== Sus scrofa EPRS (Bifunctional glutamate/proline--tRNA ligase) ==

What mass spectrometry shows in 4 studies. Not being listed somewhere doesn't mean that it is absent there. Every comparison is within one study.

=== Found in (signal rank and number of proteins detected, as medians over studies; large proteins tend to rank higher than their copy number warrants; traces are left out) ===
granulosa cells  #66 of 4300 (1 study)
left atrium  #380 of 5200 (1 study)
left ventricle  #400 of 5000 (1 study)
peripheral blood mononuclear cells  #300 of 2800 (1 study)
right atrium  #460 of 5200 (1 study)
right ventricle  #470 of 5000 (1 study)
duodenum  #410 of 3500 (1 study)
cecum  #490 of 3500 (1 study)
stomach pylorus  #590 of 3000 (1 study)
jejunum  #680 of 3500 (1 study)
proximal colon  #950 of 3500 (1 study)
distal colon  #930 of 3200 (1 study)
stomach fundus  #940 of 2400 (1 study)
ileum  #1100 of 3300 (1 study)